## Rattus norvegicus Rad21 (RAD21 cohesin complex component)

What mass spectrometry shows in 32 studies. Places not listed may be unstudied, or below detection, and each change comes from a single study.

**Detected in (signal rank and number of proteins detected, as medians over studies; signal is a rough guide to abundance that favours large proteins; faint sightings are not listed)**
heart primordium | rank 1100 of 7200 (1 study)
thymus | rank 830 of 3800 (1 study)
primitive heart tube | rank 1300 of 7100 (1 study)
R28 cells | rank 1100 of 4200 (1 study)
INS-1E cells | rank 1900 of 10000 (1 study)
Sertoli cells | rank 1300 of 4400 (1 study)
submandibular gland | rank 1500 of 4700 (1 study)
INS-1 cells | rank 1600 of 5000 (1 study)
lung | rank 2100 of 7600 (2 studies, 1700 to 2600)
NR8383 cells | rank 2200 of 6000 (1 study)
astrocytes | rank 1800 of 3700 (1 study)
neurointermediate lobe of pituitary | rank 2500 of 7400 (2 studies, 2400 to 2600)
glomerulus | rank 2300 of 6200 (1 study)
atrial cardiomyocytes | rank 2000 of 4400 (1 study)
ovary | rank 1500 of 2400 (1 study)
bone marrow mesenchymal stromal cells | rank 2800 of 7300 (1 study)
spermatids | rank 2200 of 4200 (1 study)
right atrium | rank 2700 of 5700 (1 study)
RCS cells | rank 2200 of 3400 (1 study)
left atrium | rank 2800 of 5600 (1 study)
oligodendrocyte precursor cells | rank 2200 of 3400 (1 study)
PC12 cells | rank 2300 of 3600 (1 study)
testis | rank 3000 of 5600 (1 study)
liver | rank 2400 of 3500 (1 study)
kidney | rank 3300 of 6500 (2 studies, 2000 to 4700)
cerebellum molecular layer | rank 3000 of 5100 (1 study)
spermatocytes | rank 2800 of 4300 (1 study)
left ventricle | rank 3200 of 5400 (1 study)
kidney tubules | rank 3500 of 5900 (1 study)
spinal cord | rank 3700 of 6700 (2 studies, 3100 to 4300)
trigeminal ganglion | rank 3200 of 4800 (1 study)
right ventricle | rank 3500 of 5300 (1 study)
heart | rank 3900 of 6700 (1 study)
hippocampus | rank 4400 of 8500 (2 studies, 3800 to 5100)
cardiomyocytes | rank 3700 of 5500 (1 study)

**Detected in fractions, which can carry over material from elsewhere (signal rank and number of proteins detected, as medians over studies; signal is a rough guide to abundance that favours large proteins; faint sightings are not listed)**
INS-1E cells, nucleus | rank 720 of 9300 (1 study)
INS-1E cells, membranes | rank 870 of 9300 (1 study)
L6 myoblasts, membranes | rank 1900 of 6200 (1 study)

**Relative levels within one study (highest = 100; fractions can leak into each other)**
lung 100, kidney 82, skeletal muscle 78, testis 42
fractions of INS-1E cells: nucleus 100, membranes 46, whole 19, cytoplasm 3

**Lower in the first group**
1 day of differentiation vs undifferentiated myoblasts, in membrane-enriched fraction of rat L6 myoblast cell line differentiated into myotubes: 1.3x (n=3)
3 days of differentiation vs undifferentiated myoblasts, in membrane-enriched fraction of rat L6 myoblast cell line differentiated into myotubes: 1.7x (n=3)
7-day myotubes vs undifferentiated myoblasts, in membrane-enriched fraction of rat L6 myoblast cell line differentiated into myotubes: 1.8x (n=3)

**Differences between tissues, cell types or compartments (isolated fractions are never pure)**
cytoplasm vs total lysate, in Rattus norvegicus INS-1E cells: 12x lower (n=3)
membrane fraction vs total lysate, in Rattus norvegicus INS-1E cells: 2x higher (n=3)
nucleus vs total lysate, in Rattus norvegicus INS-1E cells: 4.7x higher (n=3)
tubules vs glomeruli, after ex vivo perifusion, in Rattus norvegicus: 3.8x lower (n=3)
right atrium vs right ventricle, in heart tissue of rats: 2.1x higher (n=3)
testis vs kidney, in Rattus norvegicus: 1.8x lower (n=4)